== Rattus norvegicus F-BAR domain only protein 2 (Fcho2) ==

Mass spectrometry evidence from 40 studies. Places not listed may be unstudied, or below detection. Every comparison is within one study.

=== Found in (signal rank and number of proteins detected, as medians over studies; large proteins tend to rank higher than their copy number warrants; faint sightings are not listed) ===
  spleen: no. 1100 of 2600 (1 study)
  blood: no. 840 of 1400 (1 study)
  NR8383 cells: no. 1900 of 6000 (1 study)
  cardiomyocytes: no. 1900 of 5500 (1 study)
  kidney: no. 1800 of 5100 (5 studies, 1400 to 3000)
  PC12 cells: no. 1500 of 2900 (2 studies, 1000 to 1900)
  INS-1 832/13 cells: no. 1600 of 3200 (1 study)
  lateral septum: no. 1800 of 3800 (1 study)
  oligodendrocyte precursor cells: no. 1800 of 3400 (1 study)
  cultured neuronal cells: no. 2500 of 6300 (1 study)
  frontal cortex: no. 2500 of 5800 (2 studies, 2400 to 2500)
  lung: no. 2300 of 5100 (3 studies, 1300 to 2500)
  skeletal muscle: no. 2000 of 3400 (1 study)
  INS-1 cells: no. 2400 of 5000 (1 study)
  bone marrow mesenchymal stromal cells: no. 2900 of 7300 (1 study)
  testis: no. 1900 of 2900 (1 study)
  liver: no. 2200 of 3600 (8 studies, middle half 1900 to 2200)
  hippocampus: no. 3100 of 6800 (4 studies, 2500 to 4300)
  spinal cord: no. 3000 of 6000 (2 studies)
  kidney tubules: no. 3100 of 5900 (1 study)
  INS-1E cells: no. 4200 of 10000 (1 study)
  cortical neurons: no. 3000 of 4700 (1 study)
  heart: no. 3700 of 6700 (1 study)
  right atrium: no. 3400 of 5700 (1 study)
  glomerulus: no. 3600 of 6200 (1 study)
  submandibular gland: no. 3200 of 4700 (1 study)
  left ventricle: no. 3600 of 5400 (1 study)
  left atrium: no. 3700 of 5600 (1 study)
  neurointermediate lobe of pituitary: no. 4300 of 7400 (2 studies, 4100 to 4400)

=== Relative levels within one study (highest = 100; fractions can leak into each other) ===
  skeletal muscle 100, lung 68, kidney 50, testis 27
  fractions of INS-1E cells: cytoplasm 100, whole 45, membranes 25, nucleus 24

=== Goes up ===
  frontal cortex of 30-week-old rats | spontaneously hypertensive vs Wistar Kyoto rats, both 30 weeks old | 4x (n=4)

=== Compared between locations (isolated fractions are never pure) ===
  Rattus norvegicus INS-1E cells | cytoplasm vs total lysate | 1.7x higher (n=3)
  Rattus norvegicus INS-1E cells | membrane fraction vs total lysate | 2x lower (n=3)
  Rattus norvegicus INS-1E cells | nucleus vs total lysate | 2x lower (n=3)
  Rattus norvegicus | leg muscle vs kidney | 1.9x higher (n=4)

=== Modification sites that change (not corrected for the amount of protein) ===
  S510 phosphorylation (D3ZYR1): differentiated rat L6 myotubes | aripiprazole vs untreated | 2.5x higher (n=4)
  S528 phosphorylation (D3ZYR1): differentiated rat L6 myotubes | hyperosmotic stress vs untreated | 18x lower (n=3)